NAPS 40:5

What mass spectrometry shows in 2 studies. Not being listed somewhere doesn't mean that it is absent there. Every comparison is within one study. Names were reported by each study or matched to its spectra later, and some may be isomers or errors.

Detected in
  entorhinal cortex (Mus musculus) | 1 study
  primary visual cortex (Mus musculus) | 1 study
  heart (Mus musculus) | 1 study